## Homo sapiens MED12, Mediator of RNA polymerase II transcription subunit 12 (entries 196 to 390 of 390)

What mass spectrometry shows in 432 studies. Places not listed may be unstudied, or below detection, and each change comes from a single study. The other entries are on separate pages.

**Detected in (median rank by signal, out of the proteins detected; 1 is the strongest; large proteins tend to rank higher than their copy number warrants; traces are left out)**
- BT-474 cells | #3600 of 6100 (3 studies, 3400 to 3700)
- Calu-3 cells (Homo sapiens with Severe acute respiratory syndrome coronavirus 2) | #4000 of 7400 (2 studies, 3600 to 4400)
- pancreatic cancer cells | #4000 of 7000 (2 studies, 3500 to 4400)
- Huh7 cells (Homo sapiens with Severe acute respiratory syndrome coronavirus 2) | #4100 of 7600 (1 study)
- MV4-11 cells | #4000 of 7000 (4 studies, 3100 to 4500)
- PLB-985 cells | #3600 of 5900 (1 study)
- iPSC-derived macrophages | #4500 of 9100 (1 study)
- SK-N-BE(2) cells (Homo sapiens with Human alphaherpesvirus 3) | #3500 of 5600 (1 study)
- SK-OV-3 cells | #3300 of 4800 (1 study)
- peripheral blood AML blasts | #3500 of 5500 (1 study)
- SUM159PT cells | #3700 of 6000 (4 studies, 2800 to 3900)
- JeKo-1 cells | #3600 of 5500 (1 study)
- osteoblasts | #4000 of 7100 (1 study)
- colorectal cancer organoids | #3800 of 6300 (2 studies, 3600 to 4000)
- melanoma cells | #4100 of 7400 (1 study)
- EA.hy926 cells | #4300 of 7900 (2 studies, 3800 to 4700)
- MEG-01 cells | #4100 of 7400 (1 study)
- 293T cells (Homo sapiens with Severe acute respiratory syndrome coronavirus 2) | #4200 of 7600 (1 study)
- 293T cells | #4200 of 7600 (1 study)
- HEK293T cells | #4100 of 7300 (17 studies, middle half 3500 to 4600)
- SKM-1 cells | #3800 of 6000 (1 study)
- AC16 cells | #3900 of 6500 (2 studies, 3500 to 4300)
- skull | #3500 of 5100 (1 study)
- liver sinusoidal endothelial cells | #4000 of 6800 (1 study)
- OE33 cells | #3600 of 5500 (1 study)
- PL-21 cells | #3700 of 5700 (1 study)
- Mono-Mac-6 cells | #3800 of 6000 (1 study)
- Ramos cells | #4000 of 6700 (2 studies, 3600 to 4500)
- Flp-In 293 cells | #4300 of 7700 (1 study)
- Calu-3 cells | #4200 of 7400 (1 study)
- SK-N-BE(2) cells | #4000 of 6600 (2 studies, 3100 to 4900)
- Huh1 cells | #3800 of 5900 (2 studies, 2200 to 5400)
- DKFZ-BT66 cells | #3800 of 5700 (1 study)
- colon organoids | #3700 of 5400 (2 studies, 2200 to 5200)
- HEL cells | #3700 of 5500 (1 study)
- colorectal tumor | #4500 of 8000 (2 studies, 2200 to 6800)
- iPSC-derived cardiac cells | #4200 of 6800 (1 study)
- KG-1 cells | #3900 of 6000 (1 study)
- vertebra bone marrow | #3700 of 5400 (1 study)
- RCC4 cells | #4000 of 6300 (1 study)
- HaCaT cells (Homo sapiens with Human alphaherpesvirus 1) | #3800 of 5800 (1 study)
- induced neurons | #4400 of 7600 (3 studies, 2600 to 5000)
- induced pluripotent stem cells | #4500 of 7800 (10 studies, middle half 4200 to 4600)
- naive T cells | #3800 of 5400 (1 study)
- BLM cells | #4500 of 7700 (1 study)
- KG-1a cells | #4000 of 6000 (1 study)
- dermal microvascular endothelial cells | #4200 of 6700 (2 studies, 4200 to 4300)
- Huh7 cells (Homo sapiens with SARS coronavirus) | #4200 of 6500 (1 study)
- LX-2 cells | #4400 of 7300 (2 studies, 3900 to 5000)
- A-498 cells | #4500 of 7400 (1 study)
- endothelial colony forming cells | #4800 of 8300 (1 study)
- A431 cells | #4700 of 8000 (2 studies, 4500 to 4800)
- NCI-H1975 cells | #4700 of 7900 (1 study)
- HUVEC | #4900 of 8900 (2 studies, 4700 to 5200)
- neural progenitor cells | #4500 of 7500 (2 studies, 4100 to 5000)
- Huh7 cells (Homo sapiens with MERS coronavirus) | #4400 of 6900 (1 study)
- Caco-2 cells (Homo sapiens with Severe acute respiratory syndrome coronavirus 2) | #4600 of 7400 (1 study)
- SW620 cells | #4400 of 6800 (3 studies, 2500 to 4600)
- HUVEC-CS cells | #4100 of 5900 (1 study)
- SaOS-2 cells | #4500 of 7000 (1 study)
- skin tumor | #4300 of 6500 (1 study)
- ovarian tumor | #5100 of 8900 (1 study)
- iPSC-derived astrocytes (Homo sapiens with JC polyomavirus) | #4700 of 7600 (1 study)
- SK-MEL-147 cells | #4900 of 8000 (1 study)
- BE(2)-C cells | #4700 of 7400 (1 study)
- tumor | #4300 of 6200 (1 study)
- H441 cells | #4800 of 7700 (2 studies, 4600 to 5000)
- iPSC-derived endothelial cells | #4500 of 6700 (1 study)
- organotypic epidermis | #4500 of 6700 (1 study)
- umbilical vein endothelial cells | #4500 of 6500 (1 study)
- HEK293 Flp-In cells | #5200 of 8400 (1 study)
- A549-hACE2 cells (Homo sapiens with Severe acute respiratory syndrome coronavirus 2) | #4600 of 6700 (1 study)
- leukemic stem/progenitor cells | #5000 of 7800 (1 study)
- iPSC-derived retinal pigment epithelium | #5000 of 7600 (1 study)
- mobilized peripheral blood CD34+ cells | #5200 of 8300 (1 study)
- EBC-1 cells | #4800 of 7100 (1 study)
- foreskin fibroblasts | #4900 of 7200 (1 study)
- lung | #5800 of 9800 (2 studies, 4800 to 6800)
- pancreatic tumor | #5100 of 7600 (1 study)
- brain endothelial cells | #5500 of 8500 (1 study)
- lung endothelial cells | #5600 of 8500 (1 study)
- T-REx-293 cells | #5800 of 8900 (1 study)
- kidney endothelial cells | #5700 of 8500 (1 study)
- head and neck squamous cell carcinoma tumor | #5900 of 9200 (1 study)
- aortic endothelial cells | #5800 of 8600 (1 study)
- liver endothelial cells | #5800 of 8400 (1 study)
- cardiac endothelial cells | #5900 of 8400 (1 study)

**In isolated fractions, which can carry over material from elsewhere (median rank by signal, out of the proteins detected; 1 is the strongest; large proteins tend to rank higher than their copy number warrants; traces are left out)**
- HEK293 cells, polysome fractions 11-20 | #220 of 2300 (1 study)
- Huh7 cells, nucleus | #730 of 4200 (1 study)
- HCT116 cells, nucleus | #770 of 3500 (2 studies, 470 to 1100)
- fibroblasts, nucleus (Homo sapiens with Murine respirovirus) | #1200 of 6600 (1 study)
- fibroblasts, nucleus | #1300 of 6600 (1 study)
- HEK293 cells, chromatin | #1100 of 4500 (1 study)

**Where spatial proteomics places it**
- nucleus | U2OS cells, NCI-H1975 cells, NCI-H2009 cells, NCI-H727 cells, Flp-In 293 cells, HEK293 cells, SGBS adipocytes, SGBS preadipocytes, iNeurons
- high-density nucleosol, including ribosome | HCC827 cells, MCF7 cells, NCI-H322 cells, U251 cells

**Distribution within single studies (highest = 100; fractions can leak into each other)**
- Kasumi-10 cells 100, P12-ICHIKAWA cells 93, MOLT-14 cells 91, RPMI-8402 cells 89, down to MN-60 cells 42
- HCT116 cells 100, U2OS cells 83, HEK293T cells 67, RPE1 cells 56
- fractions of HEK293T cells: microsomes 100, whole 87, REEP5-positive ER membrane vesicles 55

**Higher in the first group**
- embryoid bodies differentiated from human hi12 iPSCs vs human hi12 induced pluripotent stem cells; embryoid bodies vs iPSCs: 1.4-fold (n=3)
- pan-cytokeratin-positive keratinocytes laser-microdissected from FFPE skin biopsies of people; toxic epidermal necrolysis vs healthy skin: 1.7-fold (n=5)
- human gingival fibroblasts cultured in vitro; HSV-1 infection 48 h vs 0 h: 1.6-fold (n=3)
- crude chromatin fraction of human HEK293 cells; heat shock vs control: 1.9-fold (n=3)
- crude chromatin fraction of human HEK293 cells; heat shock followed by recovery vs control: 2-fold (n=3)
- human HEK293T cells; MG132 vs DMSO in complete medium: 1.6-fold (n=4)
- H9 human embryonic stem cells differentiating into induced neurons by NGN2 induction; day 4 vs day 0 of neuronal differentiation: 1.8-fold (n=2)
- H9 human embryonic stem cells differentiating into induced neurons by NGN2 induction; day 6 vs day 0 of neuronal differentiation: 1.9-fold (n=2)
- H9 human embryonic stem cells differentiating into induced neurons by NGN2 induction; day 12 vs day 0 of neuronal differentiation: 1.6-fold (n=2)
- human KOLF2.1J iPSCs differentiated into neurons in culture; day 3 of neuronal differentiation vs undifferentiated iPSCs: 2-fold (n=5)
- human NGN3-inducible iPSC-derived neurons (NGN3m line) differentiated in culture; day 3 vs day 0 of doxycycline-induced NGN3 differentiation: 1.6-fold (n=3)
- human NGN3-inducible iPSC-derived neurons (NGN3m line) differentiated in culture; day 5 vs day 0 of doxycycline-induced NGN3 differentiation: 1.6-fold (n=3)
- human Ff-I01 iPSCs differentiated into hepatocyte-like cells in 2D culture; day 7 of differentiation vs day 0 iPSCs: 1.8-fold (n=3)
- human Ff-I01 iPSCs differentiated into hepatocyte-like cells in 2D culture; day 9 of differentiation vs day 0 iPSCs: 1.9-fold (n=3)
- human Ff-I01 iPSCs differentiated into hepatocyte-like cells in 2D culture; day 11 of differentiation vs day 0 iPSCs: 1.6-fold (n=3)
- human Ff-I01 iPSCs differentiated into hepatocyte-like cells in 2D culture; day 13 of differentiation vs day 0 iPSCs: 1.4-fold (n=3)
- human Ff-I01 iPSCs differentiated into hepatocyte-like cells in 2D culture; day 17 of differentiation vs day 0 iPSCs: 1.7-fold (n=2)
- human K029A melanoma cells; chronic BRAF-inhibitor resistant vs parental, both DMSO-treated: 1.3-fold (n=3)
- human MIA PaCa-2 pancreatic cancer cells; JPH203 vs untreated: 1.3-fold (n=3)
- human NCI-H510 small cell lung cancer cells with doxycycline-inducible ONECUT2; ONECUT2 induction with doxycycline vs uninduced: 1.6-fold (n=4)
- human SH-SY5Y neuroblastoma cells; heterozygous USP7 knockout vs wild type, differentiated: 1.7-fold (n=3)
- human naive pluripotent stem cells differentiated in 2D culture toward trophectoderm; 2% DMSO vs N2B27 medium without DMSO: 2.4-fold
- chromatin fraction of human U2OS ARH3 knockout cells; olaparib vs DMSO, both ARH3 knockout with 90 min H2O2: 1.5-fold (n=4)
- human WaGa Merkel cell carcinoma cells; TA shRNA knockdown vs wild type (10 days): 2.6-fold (n=3)

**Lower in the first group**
- BRAF-inhibitor-resistant human A375R melanoma cells selected with PLX4032; CR-1-31-B (10 nM, 36 h) vs DMSO: 1.6-fold (n=4)
- primary B cells isolated from human peripheral blood and cultured; EBV infection (4 days) vs uninfected: 1.4-fold (n=3)
- primary B cells isolated from human peripheral blood and cultured; EBV infection (7 days) vs uninfected: 1.4-fold (n=3)
- primary B cells isolated from human peripheral blood and cultured; EBV infection (14 days) vs uninfected: 1.3-fold (n=3)
- primary B cells isolated from human peripheral blood and cultured; EBV infection (28 days) vs uninfected: 1.5-fold (n=3)
- 10-week cortical organoids differentiated from human induced pluripotent stem cells vs human induced pluripotent stem cells (UCLiOO017-A-1 line); cortical organoids (IDMA medium) vs undifferentiated iPSCs: 2.5-fold (n=3)
- human HCT-116 colon cancer cells; CB039 (24 h) vs DMSO: 1.5-fold (n=4)
- human HCT116 cells; indisulam (24 h) vs DMSO: 1.7-fold (n=6)
- human HEK293 cells; BI03058451 (1 µM, 24 h) vs DMSO: 1.4-fold (n=3)
- human HEK293 cells; cycloheximide (100 µg/ml, 24 h) vs DMSO: 1.5-fold (n=3)
- human HEK293 cells; CC-885 (1 µM, 24 h) vs DMSO: 1.4-fold (n=3)
- human HEK293T cells; DMAC1 knockout vs wild type: 1.5-fold (n=3)
- human embryonic stem cell-derived skeletal muscle myotubes (GENEA016 line) differentiated in culture; follistatin vs untreated: 2-fold (n=3)
- human HMC3 microglial cells; narciclasine (24 h) vs DMSO: 2.4-fold (n=3)
- human HMC3 microglial cells; Torin2 (24 h) vs DMSO: 1.6-fold (n=3)
- human Huh7.5 hepatoma cells transduced with lentivirus; Zika virus infection vs mock, in empty-vector control cells: 3-fold (n=4)
- human Huh7.5 hepatoma cells transduced with lentivirus; dengue virus 2 infection vs mock, in empty-vector control cells: 2.1-fold (n=5)
- proliferative early-passage human IMR90 lung fibroblasts; DMAG-17 (3 days) vs untreated: 1.8-fold (n=3)
- human KOLF2.1J iPSCs differentiated into neurons in culture; day 28 of neuronal differentiation vs undifferentiated iPSCs: 1.9-fold (n=5)
- human jejunal enteroids derived from adult stem cells; apical-out suspension culture vs Matrigel culture, both in differentiation medium for 6 days: 3.2-fold (n=4)
- human MDA-MB-231 breast cancer cells; palbociclib (7 days) vs DMSO, serum-free medium for the last 24 h: 1.3-fold (n=3)
- human ReNcell neural stem cells differentiated into neurons; day 18 vs day 0 of neuronal induction, 2D culture: 1.4-fold (n=2)
- human SH-SY5Y neuroblastoma cells; differentiation for 10 days vs undifferentiated, wild type: 1.5-fold (n=3)
- human WI-38 fibroblast cells; aging vs control: 2-fold

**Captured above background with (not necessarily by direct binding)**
- streptavidin pull-downs of biotinylated proteins from human A549 cells expressing BRD9-TurboID vs streptavidin pull-downs of biotinylated proteins from human A549 cells expressing mCherry-TurboID; BRD9-TurboID vs mCherry-TurboID control: 7.7-fold (n=3)
- immunoprecipitates from cultured human cells carrying a control Renilla sgRNA; DHX15 pull-down vs control IgG: 2.9-fold (n=3)
- streptavidin pull-downs of biotinylated proteins from human cells with doxycycline-inducible TurboID fusions; RAF1 catalytic domain-TurboID vs GFP-TurboID, both amino acid starved for 30 min: 2.4-fold (n=3)
- streptavidin pull-downs of BN2-labeled proteins from human cells with doxycycline-inducible APEX2-ILK; APEX2-ILK induced vs not induced: 2.7-fold (n=3)
- anti-HA pull-downs from human cultured cells arrested in mitosis with nocodazole and treated with BI-2536; PLK1-3HA pull-down vs control pull-down: 7.1-fold (n=6)
- BioID streptavidin pull-downs of BirA*-GR from human Flp-In T-REx 293 cells vs streptavidin pull-downs of BirA* control from human Flp-In T-REx 293 cells; BirA*-GR pull-down vs BirA* alone, both with dexamethasone: 160-fold (n=2)
- streptavidin pull-downs from human HCT116 cells; base-edited endogenous p53-BirA* fusion vs uncut T2A-BirA* cells (no guide RNA): 9.3-fold (n=3)
- APEX proximity-labelling streptavidin pull-downs from human HEK293 cells expressing mu-opioid receptor; EYA4-APEX vs cytosolic APEX: 5.2-fold (n=3)
- streptavidin pull-downs from human HEK293T cells transiently expressing BirA* fusion proteins; BirA*-LSD1 pull-down vs BirA*-NLS: 2.3-fold (n=3)
- streptavidin pull-downs from human HEK293T cells transiently expressing BirA* fusion proteins; HDAC1-BirA* pull-down vs BirA*-NLS: 2.4-fold (n=3)
- streptavidin pull-downs from human HEK293T cells transiently expressing BirA* fusion proteins; BirA*-CoREST1 pull-down vs BirA*-NLS: 2.9-fold (n=3)
- streptavidin pull-downs of biotinylated proteins from human HEK293T cells; N-terminal BirA-PAX3-FOXO1 proximity labelling vs BirA alone: quantified only in N-BirA PAX3-FOXO1 (n=4)
- streptavidin pull-downs of biotinylated proteins from human HEK293T cells; C-terminal BirA-PAX3-FOXO1 proximity labelling vs BirA alone: quantified only in C-BirA PAX3-FOXO1 (n=4)
- streptavidin pull-downs of biotinylated proteins from human HEK293T cells expressing miniTurbo fusions; ZNF746 miniTurbo pull-down (DMSO) vs NLS-miniTurbo control: quantified only in ZNF746 DMSO (n=3)
- ChIP pull-downs of crosslinked chromatin from human Jurkat cells; MYB ChIP vs IgG ChIP, both DMSO-treated: 32-fold (n=4)
- ChIP pull-downs of crosslinked chromatin from human Jurkat cells; MYB ChIP vs IgG ChIP, both dTAG-treated: 18-fold (n=4)
- streptavidin pull-downs with biotinylated monobodies from human K562 cell lysate; AS25 monobody pull-down vs HA4 Y87A control monobody pull-down: 4.8-fold (n=3)
- anti-Flag BAR pull-downs from human MCF7-Tet-Off cells with inducible ERα-Flag; ERα-Flag BAR without doxycycline vs with doxycycline (ERα-Flag silenced): 3.5-fold (n=3)
- XO44 probe pull-downs from human MV4-11 cells; 1 µM XO44 probe vs no probe (DMSO only): quantified only in Probe only (n=2)
- neutravidin pull-downs of biotinylated proteins from human NB4 cells expressing BirA ligase; C/EBPα p42-BirA vs BirA alone: 3.4-fold (n=8)
- streptavidin pull-downs of biotinylated proteins from human RKO cells expressing TurboID-TRIM52 vs streptavidin pull-downs of biotinylated proteins from human RKO cells expressing TurboID-EGFP; TurboID-TRIM52 pull-down vs TurboID-EGFP pull-down, both untreated: 4.5-fold (n=3)
- streptavidin pull-downs of biotinylated proteins from human RKO cells expressing TurboID-TRIM52 vs streptavidin pull-downs of biotinylated proteins from human RKO cells expressing TurboID-EGFP; TurboID-TRIM52 pull-down vs TurboID-EGFP pull-down, both with epoxomicin: 3.4-fold (n=3)
- streptavidin pull-downs from human U2OS cell lines stably expressing TurboID constructs; TurboID-PML 3MAS mutant vs TurboID alone: quantified only in PML 3MAS (n=3)
- streptavidin pull-downs from human U2OS Flp-In T-REx cells expressing TurboID fusions, induced with tetracycline for 24 h; TurboID-TAp53β pull-down vs TurboID alone: 3.2-fold (n=3)
- streptavidin pull-downs from human U2OS Flp-In T-REx cells expressing TurboID fusions, induced with tetracycline for 24 h; TurboID-Δ133p53β pull-down vs TurboID alone: 2-fold (n=3)
- RIME chromatin pull-downs from human VCaP cells; SUMO2/3 pull-down vs IgG control pull-down, vehicle-treated: quantified only in SUMO DMSO vehicle (n=3)
- RIME chromatin pull-downs from human VCaP cells; AR pull-down vs normal rabbit serum control pull-down, both with DHT for 2 h: quantified only in AR DMSO DHT (n=3)

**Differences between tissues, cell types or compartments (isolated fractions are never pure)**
- Homo sapiens CD4+ T cells; nucleus vs cytosol, resting cells: 3.8-fold higher (n=3)
- Homo sapiens foreskin fibroblasts; nuclear vs cytoplasmic fraction, mock-infected: 16-fold higher (n=3)
- Homo sapiens; HT-29 cells vs iPSCs: 1.4-fold higher (n=3)

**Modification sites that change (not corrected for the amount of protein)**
- S1258 phosphorylation (Q93074): human BL-2 Burkitt lymphoma cells; 30 min anti-IgM stimulation vs unstimulated, both with DMSO solvent: 3.7-fold higher (n=2)
- S1258 phosphorylation (Q93074): human cardiac myocytes (HCM) in culture; 10% serum (10 min) vs untreated: 1.6-fold higher (n=4)
- S1258 phosphorylation (Q93074): human PANC-1 pancreatic carcinoma cells; vvDD-IL2 vaccinia virus infection vs mock: 1.3-fold higher (n=4)
- S2163 phosphorylation (Q93074): human ML-1 cells; 10% serum (10 min) vs untreated: 7.4-fold higher (n=4)
- S635 phosphorylation (Q93074): human OVCAR5 ovarian cancer cells; cisplatin for 24 h vs untreated, V5 control cells: quantified only in V5 untreated (n=4)
- S635 phosphorylation (Q93074): human SW-480 colorectal adenocarcinoma cells; LB-100 (4 µM, 12 h) vs untreated: 1.6-fold lower (n=4)
- S655 phosphorylation (Q93074): human pluripotent stem cells differentiating into cerebral organoids; 8 days vs 0 min of differentiation: 1.7-fold lower (n=4)
- S698 phosphorylation (Q93074): patient-derived glioblastoma stem-like cells grown in culture; Humanin (200 nM, 12 h) vs untreated: 3.2-fold lower (n=3)
- S698 phosphorylation (Q93074): human NCI-H358 lung cancer cells; MRTX1257 (24 h) vs DMSO: 1.4-fold higher (n=4)
- S698 phosphorylation (Q93074): human Jurkat T cells; activation for 6 h vs unstimulated: 4.7-fold lower (n=3)
- S698 phosphorylation (Q93074): human MIA PaCa-2 cells; 10% serum (10 min) vs untreated: 5.9-fold lower (n=4)
- S698 phosphorylation (Q93074): human OVCAR5 ovarian cancer cells; cisplatin for 24 h vs untreated, V5 control cells: 2.2-fold higher (n=4)
- S698 phosphorylation (Q93074): human OVCAR5 ovarian cancer cells; cisplatin for 24 h vs untreated, V5-CT45 cells: 2.8-fold higher (n=4)
- S698 phosphorylation (Q93074): human SW837 colorectal cancer cells; MRTX1257 (72 h) vs DMSO: 2-fold higher (n=4)
- S700 phosphorylation (Q93074): human MIA PaCa-2 cells; 10% serum (10 min) vs untreated: 5.9-fold lower (n=4)
- S700 phosphorylation (Q93074): human OVCAR5 ovarian cancer cells; cisplatin for 24 h vs untreated, V5-CT45 cells: 4.3-fold higher (n=4)
- S700 phosphorylation (Q93074): human pluripotent stem cells differentiating into cerebral organoids; 4 days vs 0 min of differentiation: 1.4-fold higher (n=4)
- S700 phosphorylation (Q93074): human pluripotent stem cells differentiating into cerebral organoids; 8 days vs 0 min of differentiation: 1.3-fold higher (n=4)
- S700 phosphorylation (Q93074): human SW-480 colorectal adenocarcinoma cells; LB-100 (4 µM, 12 h) vs untreated: 2.8-fold lower (n=4)